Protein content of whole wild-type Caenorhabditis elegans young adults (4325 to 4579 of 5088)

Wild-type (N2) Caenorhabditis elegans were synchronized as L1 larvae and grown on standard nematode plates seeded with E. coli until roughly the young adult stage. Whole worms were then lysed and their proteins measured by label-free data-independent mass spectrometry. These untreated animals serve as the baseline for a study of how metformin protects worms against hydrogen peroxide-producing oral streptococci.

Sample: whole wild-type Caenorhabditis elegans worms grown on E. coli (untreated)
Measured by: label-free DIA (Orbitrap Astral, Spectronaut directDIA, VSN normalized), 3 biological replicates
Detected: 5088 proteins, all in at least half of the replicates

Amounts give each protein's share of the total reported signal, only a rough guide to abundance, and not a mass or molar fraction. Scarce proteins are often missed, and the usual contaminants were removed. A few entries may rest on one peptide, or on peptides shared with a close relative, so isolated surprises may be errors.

lars-2 leucine--tRNA ligase [13 ppm]
ztf-6 Zinc finger protein ztf-6 [13 ppm]
CELE_F53F1.3 NADP-dependent oxidoreductase domain-containing protein [13 ppm]
CELE_Y57A10A.13 3'-5' exonuclease domain-containing protein [13 ppm]
smg-6 PIN domain-containing protein [13 ppm]
denn-4 DENN domain type RAB GEF [13 ppm]
CELE_ZC374.2 Fibronectin type-III domain-containing protein [13 ppm]
lec-11 Galectin [13 ppm]
rme-8 Endocytosis protein RME-8 [13 ppm]
B0261.7 Zf-tcix domain-containing protein [13 ppm]
lgc-13 Neurotransmitter-gated ion-channel ligand-binding domain-containing protein [13 ppm, detected in 2 of 3]
nrde-2 Nuclear exosome regulator NRDE2 [13 ppm]
CELE_T14B4.3 VWFA domain-containing protein [13 ppm]
hrpu-1 B30.2/SPRY domain-containing protein [13 ppm]
ZK632.9 Uncharacterized protein ZK632.9 [13 ppm]
T05G5.5 Uncharacterized protein T05G5.5 [13 ppm]
plc-3 1-phosphatidylinositol 4,5-bisphosphate phosphodiesterase gamma plc-3 [13 ppm]
trmt-10a tRNA methyltransferase 10 homolog A [13 ppm]
pro-2 Nucleolar complex protein 2 homolog [13 ppm]
CELE_Y41D4A.4 Transmembrane 9 superfamily member [13 ppm]
egal-1 Egalitarian protein homolog [13 ppm]
CELE_Y50D7A.3 phosphorylase kinase [13 ppm]
dyf-2 WD repeat-containing protein dyf-2 [13 ppm, detected in 2 of 3]
tmed-1 GOLD domain-containing protein [13 ppm]
set-9 Histone-lysine N-methyltransferase set-9 [13 ppm]
CELE_T13G4.4 Hcy-binding domain-containing protein [13 ppm, detected in 2 of 3]
set-30 MYND-type domain-containing protein [13 ppm]
unc-82 non-specific serine/threonine protein kinase [13 ppm]
hira-1 Protein HIRA [13 ppm]
CELE_Y53G8AM.8 HTH CENPB-type domain-containing protein [13 ppm]
scd-1 Suppressor of Constitutive Dauer formation [13 ppm]
C06A1.3 Putative serine/threonine-protein phosphatase C06A1.3 [13 ppm]
lid-1 Abhydrolase domain-containing protein lid-1 [13 ppm]
CELE_M01G12.9 Decapping nuclease [13 ppm]
xpc-1 XPC (Xeroderma Pigmentosum group C) DNA repair gene homolog [13 ppm]
CELE_F02H6.2 DUF4200 domain-containing protein [13 ppm]
lact-4 Beta-lactamase-related domain-containing protein [13 ppm]
ccch-3 C3H1-type domain-containing protein [13 ppm]
sumv-1 Protein sumv-1 [13 ppm]
CELE_F59E12.1 Bromo domain-containing protein [13 ppm]
CELE_F35C12.7 Activin_recp domain-containing protein [13 ppm, detected in 2 of 3]
col-117 COLlagen structural [13 ppm]
coh-1 Rad21_Rec8 domain-containing protein [13 ppm]
hcp-6 Condensin-2 complex subunit hcp-6 [13 ppm]
dys-1 Dystrophin-1 [13 ppm]
unc-40 Netrin receptor unc-40 [13 ppm]
CELE_T07E3.3 DSBA-like thioredoxin domain-containing protein [13 ppm]
nhr-1 Nuclear hormone receptor family member nhr-1 [13 ppm]
ZK856.11 Probable RNA-binding protein EIF1AD [13 ppm]
CELE_Y39G10AR.11 TPR_MLP1_2 domain-containing protein [13 ppm, detected in 2 of 3]
gst-24 Glutathione S-transferase [13 ppm]
set-29 SET domain-containing protein [13 ppm]
C50B6.7 Alpha-amylase [13 ppm]
fat-6 Delta(9)-fatty-acid desaturase fat-6 [13 ppm]
sec-10 Exocyst complex component 5 [13 ppm]
C27F2.10 PCI domain-containing protein 2 homolog [13 ppm]
CELE_F46B6.6 Tr-type G domain-containing protein [13 ppm]
CELE_W03C9.2 Uncharacterized protein [13 ppm]
aph-2 Nicastrin [13 ppm]
pole-1 DNA polymerase epsilon catalytic subunit [13 ppm]
C44E4.5 NudC domain-containing protein 1 [13 ppm]
cyp-25a2 Cytochrome P450 [13 ppm]
amt-1 Putative ammonium transporter 1 [13 ppm]
pqn-51 Prion-like-(Q/N-rich)-domain-bearing protein [13 ppm]
dao-2 Domain of unknown function DB domain-containing protein [13 ppm, detected in 2 of 3]
btb-4 BTB domain-containing protein [12 ppm, detected in 2 of 3]
CELE_F54E7.9 N-terminal methionine N(alpha)-acetyltransferase NatE [12 ppm]
oig-3 Ig-like domain-containing protein [12 ppm]
mig-38 Abnormal cell migration protein 38 [12 ppm, detected in 2 of 3]
CELE_W04C9.4 Uncharacterized protein [12 ppm]
sbsp-1 SMB domain-containing protein [12 ppm]
clec-265 C-type lectin domain-containing protein [12 ppm]
CELE_F35A5.1 Titin-like [12 ppm]
pqe-1 Putative RNA exonuclease pqe-1 [12 ppm]
ptp-3 Tyrosine-protein phosphatase Lar-like [12 ppm]
gcc-1 GRIP domain-containing protein [12 ppm]
ntl-11 CCR4-NOT transcription complex subunit 11 [12 ppm]
hgap-1 Rap-GAP domain-containing protein [12 ppm]
C47E12.2 ADP/ATP translocase [12 ppm]
gcy-28 Receptor-type guanylate cyclase gcy-28 [12 ppm]
CELE_F33A8.4 CTCHY-type domain-containing protein [12 ppm]
CELE_F10G7.9 C3H1-type domain-containing protein [12 ppm, detected in 2 of 3]
CELE_R11D1.10 FYVE-type domain-containing protein [12 ppm]
tra-3 Calpain-5 [12 ppm]
ztf-18 C2H2-type domain-containing protein [12 ppm]
CELE_Y49A10A.2 Uncharacterized protein [12 ppm]
CELE_Y23H5A.2 t-SNARE coiled-coil homology domain-containing protein [12 ppm]
rpn-10 26S proteasome non-ATPase regulatory subunit 4 [12 ppm]
sin-3 Paired amphipathic helix protein sin-3 [12 ppm]
CELE_Y57G11C.43 Protein KTI12 homolog [12 ppm]
CELE_T24B8.7 UBA domain-containing protein [12 ppm]
stau-1 DRBM domain-containing protein [12 ppm]
nta-1 DeHydrogenases, Short chain [12 ppm]
kin-18 Serine/threonine-protein kinase SULU [12 ppm]
aakb-1 Association with the SNF1 complex (ASC) domain-containing protein [12 ppm]
CELE_F41E6.5 FMN hydroxy acid dehydrogenase domain-containing protein [12 ppm]
CELE_R10D12.13 CCD97-like C-terminal domain-containing protein [12 ppm]
T19C3.4 Uncharacterized protein T19C3.4 [12 ppm]
B0303.11 Solute carrier family 12 protein B0303.11 [12 ppm]
pitr-1 Phosphate transporter [12 ppm]
acl-9 Phospholipid/glycerol acyltransferase domain-containing protein [12 ppm]
B0393.3 F-box domain-containing protein [12 ppm]
lgg-3 Ubiquitin-like protein atg-12 [12 ppm]
CELE_F48E8.4 MRH domain-containing protein [12 ppm]
pld-1 Phospholipase [12 ppm]
morc-1 ATPase morc-1 [12 ppm]
CELE_K11D12.11 BPTI/Kunitz inhibitor domain-containing protein [12 ppm]
ash-2 Set1/Ash2 histone methyltransferase complex subunit ash-2 [12 ppm]
gvd-1 Mediator of RNA polymerase II transcription subunit 21 [12 ppm, detected in 2 of 3]
CELE_F32H5.1 Peptidase C1A papain C-terminal domain-containing protein [12 ppm, detected in 2 of 3]
lact-3 Beta-lactamase-related domain-containing protein [12 ppm]
nadk-2 NAD kinase 2, mitochondrial [12 ppm]
wsp-1 CRIB domain-containing protein [12 ppm]
CELE_F15D3.6 PRELI/MSF1 domain-containing protein [12 ppm]
tofu-5 Twenty One u-rna (21U-RNA) biogenesis Fouled Up [12 ppm]
CELE_T15B12.1 Calponin-homology (CH) domain-containing protein [12 ppm]
wht-5 ABC transporter domain-containing protein [12 ppm]
CELE_F55D12.2 CRAL-TRIO domain-containing protein [12 ppm]
CELE_Y75B8A.25 RanBD1 domain-containing protein [12 ppm]
CELE_T09F3.2 Carrier protein (C2) [12 ppm]
CELE_Y48G1C.12 Anaphase-promoting complex subunit 10 [12 ppm, detected in 2 of 3]
CELE_Y116F11A.6 CARD domain-containing protein [12 ppm]
acp-5 ACid Phosphatase family [12 ppm]
dhs-2 17-beta-hydroxysteroid dehydrogenase type 6 [12 ppm, detected in 2 of 3]
CELE_Y54F10AL.1 GDT1 family protein [12 ppm]
phac-1 Phosphatase and actin regulator 2 [12 ppm]
lelo-1 GSKIP domain-containing protein [12 ppm]
chil-24 GH18 domain-containing protein [12 ppm]
unc-101 AP-1 complex subunit mu-1-I [12 ppm]
eif-2Bgamma Translation initiation factor eIF2B subunit gamma [12 ppm]
mec-8 Mec-8 protein [12 ppm]
CELE_T22B3.3 Major sperm protein [12 ppm]
dhs-24 Retinol dehydrogenase 13 [12 ppm]
nlp-26 Neuropeptide-Like Protein [12 ppm, detected in 2 of 3]
oac-57 Acyl_transf_3 domain-containing protein [12 ppm]
alkb-8 Alkylated DNA repair protein alkB homolog 8 [12 ppm]
fmo-1 Flavin-containing monooxygenase [12 ppm]
gldi-3 Germ layers disorganized gldi-3 [12 ppm]
CELE_Y37E11AM.3 3-dehydrosphinganine reductase [12 ppm]
riok-3 Serine/threonine-protein kinase RIO3 [12 ppm]
CELE_Y105E8A.20 Methionine--tRNA ligase, mitochondrial [12 ppm]
CELE_M70.5 RING-type domain-containing protein [12 ppm]
gck-4 Protein kinase domain-containing protein [12 ppm]
gad-1 Gastrulation defective protein 1 [12 ppm]
unc-16 JNK-interacting protein [12 ppm]
ints-8 INTegrator complex Subunit homolog [12 ppm]
pkn-1 protein kinase C [12 ppm]
CELE_T03F7.7 CRAL-TRIO domain-containing protein [12 ppm]
ncx-3 Calx-beta domain-containing protein [12 ppm]
tgn-38 Trans-Golgi network integral membrane protein 2 [12 ppm]
CELE_M01E5.2 Mitochondrial ribosome-associated GTPase 2 [12 ppm]
CELE_F53E10.1 MOSC domain-containing protein [12 ppm]
brd-1 BRCA1-associated RING domain protein 1 [12 ppm]
trr-1 Transcription-associated protein 1 [12 ppm]
sek-1 Dual specificity mitogen-activated protein kinase kinase sek-1 [12 ppm]
sid-3 Tyrosine-protein kinase sid-3 [12 ppm]
lin-36 Protein lin-36 [12 ppm]
mop-25.1 MO25 (MOuse embryo scaffolding Protein) homolog [12 ppm]
sumv-2 Protein sumv-2 [12 ppm]
pqn-94 Prion-like-(Q/N-rich)-domain-bearing protein [12 ppm]
CELE_Y94H6A.3 PRP16 [12 ppm, detected in 2 of 3]
cdc-25.1 M-phase inducer phosphatase cdc-25.1 [12 ppm]
ung-1 Uracil-DNA glycosylase [12 ppm]
tftc-1 Transcription Factor ThreeC subunit (GTF3C homolog) [12 ppm]
arrd-11 Arrestin C-terminal-like domain-containing protein [12 ppm]
cdr-2 CaDmium Responsive [12 ppm]
hlh-1 Myoblast determination protein 1 homolog [12 ppm]
CELE_M04G7.2 Protein-tyrosine phosphatase [12 ppm]
CELE_Y47G6A.15 DUF148 domain-containing protein [12 ppm]
chs-1 Chitin synthase chs-1 [12 ppm]
C04C11.1 SCP domain-containing protein [12 ppm]
ceh-92 Homeobox-cysteine loop-homeobox domain-containing protein [12 ppm]
pad-1 Protein pad-1 [12 ppm]
CELE_K09A9.6 Aspartyl/asparaginy/proline hydroxylase domain-containing protein [12 ppm]
mrck-1 Serine/threonine-protein kinase mrck-1 [12 ppm]
CELE_D2023.6 ABC1 atypical kinase-like domain-containing protein [12 ppm]
him-17 High Incidence of Males (Increased X chromosome loss) [12 ppm]
dsbn-1 Dysbindin protein homolog [12 ppm]
CELE_F52G2.3 RSD-2 N-terminal domain-containing protein [12 ppm, detected in 2 of 3]
CELE_F43B10.1 EF-hand domain-containing protein [12 ppm]
F10B5.2 Protein AAR2 homolog [12 ppm]
viro-2 WH1 domain-containing protein [12 ppm]
glf-1 Amine oxidase domain-containing protein [12 ppm]
CELE_D2045.8 BTB domain-containing protein [12 ppm]
unc-84 Nuclear migration and anchoring protein unc-84 [11 ppm]
capg-2 CAP-G condensin subunit [11 ppm]
idpc-5 Intrinsically Disordered Protein, class C [11 ppm]
tag-325 WW domain-containing protein tag-325 [11 ppm, detected in 2 of 3]
air-2 Aurora/IPL1-related protein kinase 2 [11 ppm]
ctnb-1 Beta-catenin-like protein 1 N-terminal domain-containing protein [11 ppm]
CELE_K12D12.5 RNase H domain-containing protein [11 ppm]
CELE_Y48E1C.4 SnoaL-like domain-containing protein [11 ppm]
CELE_K02B7.3 DUF148 domain-containing protein [11 ppm, detected in 2 of 3]
ule-1 Chitin-binding type-2 domain-containing protein [11 ppm]
mrpl-10 Large ribosomal subunit protein uL10m [11 ppm]
prp-18 Pre-mRNA-splicing factor 18 [11 ppm]
CELE_E04F6.6 Secreted protein [11 ppm, detected in 2 of 3]
sec-15 Exocyst complex component 6 [11 ppm]
CELE_Y55F3C.17 Translation initiation factor IF-2 [11 ppm]
anat-1 N-acetyltransferase domain-containing protein [11 ppm]
E02H1.1 Probable dimethyladenosine transferase [11 ppm]
capg-1 Condensin complex subunit capg-1 [11 ppm]
CELE_F55A11.6 GST C-terminal domain-containing protein [11 ppm]
C46F11.4 RNA helicase [11 ppm]
pxn-2 Peroxidasin homolog pxn-2 [11 ppm]
B0464.6 Uncharacterized protein B0464.6 [11 ppm]
CELE_K01A2.5 AB hydrolase-1 domain-containing protein [11 ppm]
aspm-1 Calponin-homology (CH) domain-containing protein [11 ppm]
gtf-2h1 BSD domain-containing protein [11 ppm]
CELE_F56A8.9 CAB39 protein [11 ppm]
C13G5.2 Uncharacterized protein C13G5.2 [11 ppm]
cpg-4 Chondroitin proteoglycan 4 [11 ppm]
hmt-1 Heavy metal tolerance factor 1 [11 ppm]
CELE_Y41C4A.9 Digestive organ expansion factor homolog [11 ppm]
CELE_H42K12.3 Apple domain-containing protein [11 ppm, detected in 2 of 3]
mtp-18 Mitochondrial fission process protein 1 [11 ppm, detected in 2 of 3]
chd-7 Chromodomain and Helicase Domain protein [11 ppm]
idpc-6 Intrinsically Disordered Protein, class C [11 ppm]
brf-1 B-related factor 1 [11 ppm]
scb-1 MRG domain-containing protein [11 ppm]
era-1 Embryonic mRna (mRNA) Anterior [11 ppm]
chk-1 Serine/threonine-protein kinase chk-1 [11 ppm]
D1044.6 Uncharacterized protein D1044.6 [11 ppm]
gst-12 Glutathione S-Transferase [11 ppm]
CELE_Y55B1AR.2 Flocculation protein FLO11 [11 ppm]
psf-3 DNA replication complex GINS protein PSF3 [11 ppm]
haf-3 ABC transmembrane type-1 domain-containing protein [11 ppm]
CELE_T10B11.6 Transmembrane protein 53 [11 ppm]
epg-7 Autophagy-related protein 11 C-terminal domain-containing protein [11 ppm]
cup-14 RUN domain-containing protein [11 ppm]
hil-1 Histone H1.X [11 ppm, detected in 2 of 3]
CELE_Y70G10A.4 ATP synthase subunit e, mitochondrial [11 ppm]
ugt-60 Putative UDP-glucuronosyltransferase ugt-60 [11 ppm]
CELE_M106.2 Regulatory protein zeste [11 ppm]
C34D4.4 Uncharacterized Golgi apparatus membrane protein-like protein C34D4.4 [11 ppm]
pmp-2 Peroxisomal Membrane Protein related [11 ppm]
fpn-1.1 Solute carrier family 40 member [11 ppm, detected in 2 of 3]
R05D3.12 Putative DNA topoisomerase 2, mitochondrial [11 ppm]
ttbk-5 non-specific serine/threonine protein kinase [11 ppm]
CELE_Y110A7A.15 Similarity [11 ppm]
fli-1 Protein flightless-1 homolog [11 ppm]
imp-3 IntraMembrane Protease (IMPAS) family [11 ppm]
lsy-2 Zinc finger protein lsy-2 [11 ppm]
C14B9.8 Probable phosphorylase b kinase regulatory subunit alpha [11 ppm]
skpt-1 F-box domain-containing protein [11 ppm]
ark-1 Ack-related non-receptor tyrosine kinase [11 ppm]
ubc-19 UBC core domain-containing protein [11 ppm]
CELE_Y105E8A.2 Endoplasmic reticulum lectin 1 [11 ppm]
CELE_W08G11.3 Trichohyalin [11 ppm]
srm-1 Serpentine Receptor, class M [11 ppm, detected in 2 of 3]
F46F11.1 Inositol hexakisphosphate and diphosphoinositol-pentakisphosphate kinase [11 ppm]
aka-1 FYVE-type domain-containing protein [11 ppm]
cnt-2 Arf-GAP with ANK repeat and PH domain-containing protein cnt-2 [11 ppm]
nsph-2 Nematode Specific Peptide family [11 ppm, detected in 2 of 3]
gkow-1 G-patch domain and KOW motifs-containing protein homolog 1 [11 ppm]